== Proteome of mouse hippocampus pooled from a kainic acid epilepsy model and controls (rows 1–280 of 4484) ==

Temporal lobe epilepsy was modelled in mice by injecting kainic acid directly into the hippocampus. Kainic acid activates glutamate receptors of the kainate type, and the resulting overexcitation triggers seizures. Hippocampal tissue was collected in the acute phase after injection and compared with control tissue. This page combines the epileptic and control samples to show the general protein make-up of the tissue.

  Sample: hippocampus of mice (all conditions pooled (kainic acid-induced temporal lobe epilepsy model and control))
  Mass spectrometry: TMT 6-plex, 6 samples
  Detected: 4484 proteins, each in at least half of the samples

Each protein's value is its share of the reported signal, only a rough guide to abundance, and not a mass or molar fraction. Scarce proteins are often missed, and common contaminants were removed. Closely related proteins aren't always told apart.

1. Sptan1 – Spectrin alpha chain, non-erythrocytic 1 [P16546] [0.79%]
2. Sptbn1 – Spectrin beta chain, non-erythrocytic 1 [Q62261] [0.62%]
3. Dync1h1 – Cytoplasmic dynein 1 heavy chain 1 [Q9JHU4] [0.58%]
4. Plec – Plectin [Q9QXS1] [0.49%]
5. Cltc – Clathrin heavy chain 1 [Q68FD5] [0.37%]
6. Nefm – Neurofilament medium polypeptide [P08553] [0.36%]
7. Atp1a3 – Sodium/potassium-transporting ATPase subunit alpha-3 [Q6PIC6] [0.34%]
8. Map1a – Microtubule-associated protein 1A [Q9QYR6] [0.34%]
9. Map1b – Microtubule-associated protein 1B [P14873] [0.33%]
10. Hk1 – Hexokinase-1 [P17710] [0.29%]
11. Myh10 – Myosin-10 [Q61879] [0.29%]
12. Map2 – Microtubule-associated protein 2 [P20357] [0.28%]
13. Stxbp1 – Syntaxin-binding protein 1 [O08599] [0.27%]
14. Atp5f1a – ATP synthase F(1) complex subunit alpha, mitochondrial [Q03265] [0.26%]
15. Ank2 – Ankyrin-2 [Q8C8R3] [0.26%]
16. Atp1a2 – Sodium/potassium-transporting ATPase subunit alpha-2 [Q6PIE5] [0.26%]
17. Tuba1a – Tubulin alpha-1A chain [P68369] [0.26%]
18. Sh3gl2 – Endophilin-A1 [Q62420] [0.26%]
19. Myo5a – Unconventional myosin-Va [Q99104] [0.25%]
20. Cnp – 2',3'-cyclic-nucleotide 3'-phosphodiesterase [P16330] [0.24%]
21. Actg1/Actb – Actin, cytoplasmic 2 [P63260] [0.24%]
22. Ncam1 – Neural cell adhesion molecule 1 [P13595] [0.23%]
23. Nsf – Vesicle-fusing ATPase [P46460] [0.23%]
24. Map6 – Microtubule-associated protein 6 [Q7TSJ2] [0.23%]
25. Gfap – Glial fibrillary acidic protein [P03995] [0.23%]
26. Macf1 – Microtubule-actin cross-linking factor 1, isoforms 1/2/3/4 [Q9QXZ0] [0.23%]
27. Dnm1 – Dynamin-1 [P39053] [0.23%]
28. Hspa8 – Heat shock cognate 71 kDa protein [P63017] [0.23%]
29. Gap43 – Neuromodulin [P06837] [0.22%]
30. Atp1a1 – Sodium/potassium-transporting ATPase subunit alpha-1 [Q8VDN2] [0.21%]
31. Syn1 – Synapsin-1 [O88935] [0.21%]
32. Atp2b2 – Plasma membrane calcium-transporting ATPase 2 [Q9R0K7] [0.2%]
33. Pacsin1 – Protein kinase C and casein kinase substrate in neurons protein 1 [Q61644] [0.2%]
34. Fscn1 – Fascin [Q61553] [0.2%]
35. Immt – MICOS complex subunit Mic60 [Q8CAQ8] [0.2%]
36. Opa1 – Dynamin-like GTPase OPA1, mitochondrial [P58281] [0.2%]
37. Aco2 – Aconitate hydratase, mitochondrial [Q99KI0] [0.2%]
38. Fasn – Fatty acid synthase [P19096] [0.19%]
39. Mdh1 – Malate dehydrogenase, cytoplasmic [P14152] [0.19%]
40. Hsp90ab1 – Heat shock protein HSP 90-beta [P11499] [0.19%]
41. Hspa9 – Stress-70 protein, mitochondrial [P38647] [0.19%]
42. Ap2a1 – AP-2 complex subunit alpha-1 [P17426] [0.19%]
43. Basp1 – Brain acid soluble protein 1 [Q91XV3] [0.19%]
44. Gpd2 – Glycerol-3-phosphate dehydrogenase, mitochondrial [Q64521] [0.18%]
45. Canx – Calnexin [P35564] [0.18%]
46. Hspa4 – Heat shock 70 kDa protein 4 [Q61316] [0.18%]
47. Nefl – Neurofilament light polypeptide [P08551] [0.18%]
48. Pkm – Pyruvate kinase PKM [P52480] [0.18%]
49. Atp2a2 – Sarcoplasmic/endoplasmic reticulum calcium ATPase 2 [O55143] [0.18%]
50. Itpr1 – Inositol 1,4,5-trisphosphate-gated calcium channel ITPR1 [P11881] [0.18%]
51. Cadps – Calcium-dependent secretion activator 1 [Q80TJ1] [0.18%]
52. Eno1 – Alpha-enolase [P17182] [0.18%]
53. Aldoa – Fructose-bisphosphate aldolase A [P05064] [0.18%]
54. Ogdh – 2-oxoglutarate dehydrogenase complex component E1 [Q60597] [0.18%]
55. Pgk1 – Phosphoglycerate kinase 1 [P09411] [0.18%]
56. Actn4 – Alpha-actinin-4 [P57780] [0.17%]
57. Bsn – Protein bassoon [O88737] [0.17%]
58. Atp6v1a – V-type proton ATPase catalytic subunit A [P50516] [0.17%]
59. Cntn1 – Contactin-1 [P12960] [0.17%]
60. H2bc4/H2bc9/H2bc18/… – Histone H2B type 1-C/E/G [Q6ZWY9] [0.17%]
61. Dmxl2 – DmX-like protein 2 [Q8BPN8] [0.17%]
62. Anxa6 – Annexin A6 [P14824] [0.16%]
63. Nckap1 – Nck-associated protein 1 [P28660] [0.16%]
64. Pclo – Protein piccolo [Q9QYX7] [0.16%]
65. Tf – Serotransferrin [Q921I1] [0.16%]
66. Wdr1 – WD repeat-containing protein 1 [O88342] [0.16%]
67. Hspa4l – Heat shock 70 kDa protein 4L [P48722] [0.16%]
68. Gpi – Glucose-6-phosphate isomerase [P06745] [0.15%]
69. Snap25 – Synaptosomal-associated protein 25 [P60879] [0.15%]
70. Gnao1 – Guanine nucleotide-binding protein G(o) subunit alpha [P18872] [0.15%]
71. Epb41l3 – Band 4.1-like protein 3 [Q9WV92] [0.15%]
72. Nefh – Neurofilament heavy polypeptide [P19246] [0.15%]
73. Eef2 – Elongation factor 2 [P58252] [0.15%]
74. Septin5 – Septin-5 [Q9Z2Q6] [0.15%]
75. Glud1 – Glutamate dehydrogenase 1, mitochondrial [P26443] [0.15%]
76. Synj1 – Synaptojanin-1 [Q8CHC4] [0.15%]
77. Cap1 – Adenylyl cyclase-associated protein 1 [P40124] [0.15%]
78. Atp2b1 – Plasma membrane calcium-transporting ATPase 1 [G5E829] [0.15%]
79. Myh9 – Myosin-9 [Q8VDD5] [0.15%]
80. Dpysl2 – Dihydropyrimidinase-related protein 2 [O08553] [0.15%]
81. Tomm70 – Mitochondrial import receptor subunit TOM70 [Q9CZW5] [0.14%]
82. Ndufa10 – NADH dehydrogenase [ubiquinone] 1 alpha subcomplex subunit 10, mitochondrial [Q99LC3] [0.14%]
83. Vcp – Transitional endoplasmic reticulum ATPase [Q01853] [0.14%]
84. Acly – ATP-citrate synthase [Q91V92] [0.14%]
85. Hspa5 – Endoplasmic reticulum chaperone BiP [P20029] [0.14%]
86. Plcb1 – 1-phosphatidylinositol 4,5-bisphosphate phosphodiesterase beta-1 [Q9Z1B3] [0.14%]
87. Ywhae – 14-3-3 protein epsilon [P62259] [0.14%]
88. Tpm1 – Tropomyosin alpha-1 chain [P58771] [0.14%]
89. Calr – Calreticulin [P14211] [0.14%]
90. Rock2 – Rho-associated protein kinase 2 [P70336] [0.14%]
91. Gapdh – Glyceraldehyde-3-phosphate dehydrogenase [P16858] [0.14%]
92. Cfl1 – Cofilin-1 [P18760] [0.14%]
93. Sptb – Spectrin beta chain, erythrocytic [P15508] [0.14%]
94. Glul – Glutamine synthetase [P15105] [0.14%]
95. Cand1 – Cullin-associated NEDD8-dissociated protein 1 [Q6ZQ38] [0.14%]
96. Pfkp – ATP-dependent 6-phosphofructokinase, platelet type [Q9WUA3] [0.14%]
97. Calm3/Calm2/Calm1 – Calmodulin-3 [P0DP28] [0.14%]
98. Ywhaz – 14-3-3 protein zeta/delta [P63101] [0.13%]
99. Ndufs1 – NADH-ubiquinone oxidoreductase 75 kDa subunit, mitochondrial [Q91VD9] [0.13%]
100. Cct8 – T-complex protein 1 subunit theta [P42932] [0.13%]
101. Eef1a2 – Elongation factor 1-alpha 2 [P62631] [0.13%]
102. Gstm1 – Glutathione S-transferase Mu 1 [P10649] [0.13%]
103. Stip1 – Stress-induced-phosphoprotein 1 [Q60864] [0.13%]
104. Amph – Amphiphysin [Q7TQF7] [0.13%]
105. Nfasc – Neurofascin [Q810U3] [0.13%]
106. Pygb – Glycogen phosphorylase, brain form [Q8CI94] [0.13%]
107. Ywhag – 14-3-3 protein gamma [P61982] [0.13%]
108. Ap2b1 – AP-2 complex subunit beta [Q9DBG3] [0.13%]
109. Npepps – Puromycin-sensitive aminopeptidase [Q11011] [0.13%]
110. Clta – Clathrin light chain A [O08585] [0.13%]
111. Aldh1l1 – Cytosolic 10-formyltetrahydrofolate dehydrogenase [Q8R0Y6] [0.13%]
112. Oxct1 – Succinyl-CoA:3-ketoacid coenzyme A transferase 1, mitochondrial [Q9D0K2] [0.13%]
113. Idh3a – Isocitrate dehydrogenase [NAD] subunit alpha, mitochondrial [Q9D6R2] [0.13%]
114. Hsph1 – Heat shock protein 105 kDa [Q61699] [0.13%]
115. Pitpna – Phosphatidylinositol transfer protein alpha isoform [P53810] [0.13%]
116. Uba1 – Ubiquitin-like modifier-activating enzyme 1 [Q02053] [0.13%]
117. Slc1a2 – Excitatory amino acid transporter 2 [P43006] [0.13%]
118. Sucla2 – Succinate--CoA ligase [ADP-forming] subunit beta, mitochondrial [Q9Z2I9] [0.13%]
119. Lrp1 – Prolow-density lipoprotein receptor-related protein 1 [Q91ZX7] [0.13%]
120. Tln2 – Talin-2 [Q71LX4] [0.12%]
121. Sod1 – Superoxide dismutase [Cu-Zn] [P08228] [0.12%]
122. Got2 – Aspartate aminotransferase, mitochondrial [P05202] [0.12%]
123. Ahcyl1 – S-adenosylhomocysteine hydrolase-like protein 1 [Q80SW1] [0.12%]
124. Sdha – Succinate dehydrogenase [ubiquinone] flavoprotein subunit, mitochondrial [Q8K2B3] [0.12%]
125. Stmn1 – Stathmin [P54227] [0.12%]
126. Syt1 – Synaptotagmin-1 [P46096] [0.12%]
127. Pfkm – ATP-dependent 6-phosphofructokinase, muscle type [P47857] [0.12%]
128. Atp5f1b – ATP synthase F(1) complex catalytic subunit beta, mitochondrial [P56480] [0.12%]
129. Kif5c – Kinesin heavy chain isoform 5C [P28738] [0.12%]
130. Cltb – Clathrin light chain B [Q6IRU5] [0.12%]
131. Sod2 – Superoxide dismutase [Mn], mitochondrial [P09671] [0.11%]
132. Gprin1 – G protein-regulated inducer of neurite outgrowth 1 [Q3UNH4] [0.11%]
133. Atp6v1c1 – V-type proton ATPase subunit C 1 [Q9Z1G3] [0.11%]
134. Tnr – Tenascin-R [Q8BYI9] [0.11%]
135. Tubb4b – Tubulin beta-4B chain [P68372] [0.11%]
136. Stx1b – Syntaxin-1B [P61264] [0.11%]
137. Ckap5 – Cytoskeleton-associated protein 5 [A2AGT5] [0.11%]
138. Lmnb2 – Lamin-B2 [P21619] [0.11%]
139. Myh4 – Myosin-4 [Q5SX39] [0.11%]
140. Cacna2d1 – Voltage-dependent calcium channel subunit alpha-2/delta-1 [O08532] [0.11%]
141. Pdcd6ip – Programmed cell death 6-interacting protein [Q9WU78] [0.11%]
142. Vcl – Vinculin [Q64727] [0.11%]
143. H4c1 – Histone H4 [P62806] [0.11%]
144. Atp1b1 – Sodium/potassium-transporting ATPase subunit beta-1 [P14094] [0.11%]
145. Oxr1 – Oxidation resistance protein 1 [Q4KMM3] [0.11%]
146. Hadha – Trifunctional enzyme subunit alpha, mitochondrial [Q8BMS1] [0.11%]
147. Lmna – Prelamin-A/C [P48678] [0.11%]
148. Rpn1 – Dolichyl-diphosphooligosaccharide--protein glycosyltransferase subunit 1 [Q91YQ5] [0.11%]
149. Dst – Dystonin [Q91ZU6] [0.11%]
150. Pc – Pyruvate carboxylase, mitochondrial [Q05920] [0.1%]
151. Hnrnpa2b1 – Heterogeneous nuclear ribonucleoproteins A2/B1 [O88569] [0.1%]
152. Pygm – Glycogen phosphorylase, muscle form [Q9WUB3] [0.1%]
153. Gria2 – Glutamate receptor 2 [P23819] [0.1%]
154. Ldhb – L-lactate dehydrogenase B chain [P16125] [0.1%]
155. Erc2 – ERC protein 2 [Q6PH08] [0.1%]
156. Crmp1 – Dihydropyrimidinase-related protein 1 [P97427] [0.1%]
157. Ezr – Ezrin [P26040] [0.1%]
158. Dctn1 – Dynactin subunit 1 [O08788] [0.1%]
159. Eprs1 – Bifunctional glutamate/proline--tRNA ligase [Q8CGC7] [0.1%]
160. Slc25a4 – ADP/ATP translocase 1 [P48962] [0.1%]
161. Prkcg – Protein kinase C gamma type [P63318] [0.1%]
162. Aars1 – Alanine--tRNA ligase, cytoplasmic [Q8BGQ7] [0.1%]
163. Pdia3 – Protein disulfide-isomerase A3 [P27773] [0.1%]
164. Cyfip2 – Cytoplasmic FMR1-interacting protein 2 [Q5SQX6] [0.1%]
165. Actn1 – Alpha-actinin-1 [Q7TPR4] [0.1%]
166. Hspa12a – Heat shock 70 kDa protein 12A [Q8K0U4] [0.1%]
167. Hba – Hemoglobin subunit alpha [P01942] [0.1%]
168. Bin1 – Myc box-dependent-interacting protein 1 [O08539] [0.1%]
169. Ap3b2 – AP-3 complex subunit beta-2 [Q9JME5] [0.099%]
170. Cox6c – Cytochrome c oxidase subunit 6C [Q9CPQ1] [0.098%]
171. H1-3 – Histone H1.3 [P43277] [0.098%]
172. Septin7 – Septin-7 [O55131] [0.098%]
173. Hsp90aa1 – Heat shock protein HSP 90-alpha [P07901] [0.098%]
174. Eea1 – Early endosome antigen 1 [Q8BL66] [0.098%]
175. Acat1 – Acetyl-CoA acetyltransferase, mitochondrial [Q8QZT1] [0.096%]
176. Psd3 – PH and SEC7 domain-containing protein 3 [Q2PFD7] [0.096%]
177. Lrpprc – Leucine-rich PPR motif-containing protein, mitochondrial [Q6PB66] [0.096%]
178. Camk2a – Calcium/calmodulin-dependent protein kinase type II subunit alpha [P11798] [0.095%]
179. Rab1a – Ras-related protein Rab-1A [P62821] [0.095%]
180. Psmd2 – 26S proteasome non-ATPase regulatory subunit 2 [Q8VDM4] [0.095%]
181. Pi4ka – Phosphatidylinositol 4-kinase alpha [E9Q3L2] [0.095%]
182. Ap2a2 – AP-2 complex subunit alpha-2 [P17427] [0.094%]
183. Usp9x – Ubiquitin carboxyl-terminal hydrolase 9X [P70398] [0.094%]
184. Cs – Citrate synthase, mitochondrial [Q9CZU6] [0.094%]
185. Plp1 – Myelin proteolipid protein [P60202] [0.094%]
186. Ppp2r1a – Serine/threonine-protein phosphatase 2A 65 kDa regulatory subunit A alpha isoform [Q76MZ3] [0.093%]
187. Pvalb – Parvalbumin alpha [P32848] [0.093%]
188. Ppp3ca – Protein phosphatase 3 catalytic subunit alpha [P63328] [0.093%]
189. Atp6v0d1 – V-type proton ATPase subunit d 1 [P51863] [0.093%]
190. Arhgdia – Rho GDP-dissociation inhibitor 1 [Q99PT1] [0.093%]
191. Phb2 – Prohibitin-2 [O35129] [0.092%]
192. Srcin1 – SRC kinase signaling inhibitor 1 [Q9QWI6] [0.092%]
193. Coro1a – Coronin-1A [O89053] [0.092%]
194. Syngap1 – Ras/Rap GTPase-activating protein SynGAP [F6SEU4] [0.092%]
195. Gda – Guanine deaminase [Q9R111] [0.092%]
196. Ryr2 – Ryanodine receptor 2 [E9Q401] [0.092%]
197. Atp5pb – ATP synthase peripheral stalk subunit b, mitochondrial [Q9CQQ7] [0.091%]
198. Hnrnpu – Heterogeneous nuclear ribonucleoprotein U [Q8VEK3] [0.091%]
199. Ckb – Creatine kinase B-type [Q04447] [0.091%]
200. Atp6v0a1 – V-type proton ATPase 116 kDa subunit a 1 [Q9Z1G4] [0.09%]
201. Calb2 – Calretinin [Q08331] [0.09%]
202. Dnm1l – Dynamin-1-like protein [Q8K1M6] [0.09%]
203. Dync1li1 – Cytoplasmic dynein 1 light intermediate chain 1 [Q8R1Q8] [0.09%]
204. Tpi1 – Triosephosphate isomerase [P17751] [0.09%]
205. Baiap2 – BAR/IMD domain-containing adapter protein 2 [Q8BKX1] [0.09%]
206. Dnm3 – Dynamin-3 [Q8BZ98] [0.09%]
207. P4hb – Protein disulfide-isomerase [P09103] [0.089%]
208. Camk2b – Calcium/calmodulin-dependent protein kinase type II subunit beta [P28652] [0.089%]
209. Taldo1 – Transaldolase [Q93092] [0.089%]
210. Dlg4 – Disks large homolog 4 [Q62108] [0.088%]
211. Uqcrc1 – Cytochrome b-c1 complex subunit 1, mitochondrial [Q9CZ13] [0.088%]
212. Pals2 – Protein PALS2 [Q9JLB0] [0.088%]
213. Vsnl1 – Visinin-like protein 1 [P62761] [0.088%]
214. Gpd1 – Glycerol-3-phosphate dehydrogenase [NAD(+)], cytoplasmic [P13707] [0.088%]
215. Tkt – Transketolase [P40142] [0.088%]
216. Ntm – Neurotrimin [Q99PJ0] [0.088%]
217. Slc12a5 – Solute carrier family 12 member 5 [Q91V14] [0.088%]
218. Pdha1 – Pyruvate dehydrogenase E1 component subunit alpha, somatic form, mitochondrial [P35486] [0.088%]
219. Anxa5 – Annexin A5 [P48036] [0.088%]
220. Slc25a3 – Solute carrier family 25 member 3 [Q8VEM8] [0.088%]
221. Slc25a12 – Electrogenic aspartate/glutamate antiporter SLC25A12, mitochondrial [Q8BH59] [0.088%]
222. Cox4i1 – Cytochrome c oxidase subunit 4 isoform 1, mitochondrial [P19783] [0.086%]
223. Hspe1 – 10 kDa heat shock protein, mitochondrial [Q64433] [0.086%]
224. Septin6 – Septin-6 [Q9R1T4] [0.086%]
225. Dbn1 – Drebrin [Q9QXS6] [0.086%]
226. Rpl3 – Large ribosomal subunit protein uL3 [P27659] [0.086%]
227. Add2 – Beta-adducin [Q9QYB8] [0.086%]
228. Acsl6 – Long-chain-fatty-acid--CoA ligase 6 [Q91WC3] [0.086%]
229. Syn2 – Synapsin-2 [Q64332] [0.086%]
230. Hnrnpk – Heterogeneous nuclear ribonucleoprotein K [P61979] [0.085%]
231. Atp5po – ATP synthase peripheral stalk subunit OSCP, mitochondrial [Q9DB20] [0.085%]
232. Gls – Glutaminase kidney isoform, mitochondrial [D3Z7P3] [0.085%]
233. Cct6a – T-complex protein 1 subunit zeta [P80317] [0.085%]
234. Cntnap1 – Contactin-associated protein 1 [O54991] [0.084%]
235. Asrgl1 – Isoaspartyl peptidase/L-asparaginase [Q8C0M9] [0.084%]
236. Gdi1 – Rab GDP dissociation inhibitor alpha [P50396] [0.084%]
237. Ank3 – Ankyrin-3 [G5E8K5] [0.083%]
238. Calb1 – Calbindin [P12658] [0.083%]
239. Ctnna2 – Catenin alpha-2 [Q61301] [0.081%]
240. Ppid – Peptidyl-prolyl cis-trans isomerase D [Q9CR16] [0.081%]
241. Ddx5 – Probable ATP-dependent RNA helicase DDX5 [Q61656] [0.081%]
242. Npm1 – Nucleophosmin [Q61937] [0.081%]
243. Cct3 – T-complex protein 1 subunit gamma [P80318] [0.081%]
244. Hspd1 – 60 kDa heat shock protein, mitochondrial [P63038] [0.081%]
245. Ncl – Nucleolin [P09405] [0.08%]
246. Cplx2 – Complexin-2 [P84086] [0.08%]
247. Abat – 4-aminobutyrate aminotransferase, mitochondrial [P61922] [0.08%]
248. Add1 – Alpha-adducin [Q9QYC0] [0.08%]
249. Apoe – Apolipoprotein E [P08226] [0.08%]
250. Rph3a – Rabphilin-3A [P47708] [0.079%]
251. Prkce – Protein kinase C epsilon type [P16054] [0.079%]
252. Syne1 – Nesprin-1 [Q6ZWR6] [0.079%]
253. H2ax – Histone H2AX [P27661] [0.079%]
254. Ina – Alpha-internexin [P46660] [0.079%]
255. Lmnb1 – Lamin-B1 [P14733] [0.079%]
256. Usp5 – Ubiquitin carboxyl-terminal hydrolase 5 [P56399] [0.078%]
257. Ppfia3 – Liprin-alpha-3 [P60469] [0.078%]
258. Myef2 – Myelin expression factor 2 [Q8C854] [0.078%]
259. Pde2a – cGMP-dependent 3',5'-cyclic phosphodiesterase [Q922S4] [0.078%]
260. Ncam2 – Neural cell adhesion molecule 2 [O35136] [0.078%]
261. Dld – Dihydrolipoyl dehydrogenase, mitochondrial [O08749] [0.077%]
262. Gdi2 – Rab GDP dissociation inhibitor beta [Q61598] [0.077%]
263. Lgi1 – Leucine-rich glioma-inactivated protein 1 [Q9JIA1] [0.077%]
264. Psap – Prosaposin [Q61207] [0.077%]
265. Mt3 – Metallothionein-3 [P28184] [0.077%]
266. Acot7 – Cytosolic acyl coenzyme A thioester hydrolase [Q91V12] [0.077%]
267. Cct5 – T-complex protein 1 subunit epsilon [P80316] [0.077%]
268. Dstn – Destrin [Q9R0P5] [0.077%]
269. Nono – Non-POU domain-containing octamer-binding protein [Q99K48] [0.076%]
270. Rac1/Rac2 – Ras-related C3 botulinum toxin substrate 1 [P63001] [0.076%]
271. Tufm – Elongation factor Tu, mitochondrial [Q8BFR5] [0.076%]
272. Atp6v1h – V-type proton ATPase subunit H [Q8BVE3] [0.075%]
273. Rtn1 – Reticulon-1 [Q8K0T0] [0.075%]
274. Ptpn11 – Tyrosine-protein phosphatase non-receptor type 11 [P35235] [0.075%]
275. Tpp2 – Tripeptidyl-peptidase 2 [Q64514] [0.075%]
276. Eif4a1 – Eukaryotic initiation factor 4A-I [P60843] [0.075%]
277. Camkv – CaM kinase-like vesicle-associated protein [Q3UHL1] [0.075%]
278. Atp2b4 – Plasma membrane calcium-transporting ATPase 4 [Q6Q477] [0.075%]
279. Dpp6 – A-type potassium channel modulatory protein DPP6 [Q9Z218] [0.075%]
280. Mdh2 – Malate dehydrogenase, mitochondrial [P08249] [0.075%]

The most abundant proteins are typical of neural tissue: membrane cytoskeleton (spectrins, ankyrin-2), microtubule-associated proteins and neurofilaments, and presynaptic machinery such as syntaxin-binding protein 1, synapsin-1, dynamin-1 and NSF. Glial proteins are also prominent, including the astrocyte filament GFAP and the myelin enzyme CNP.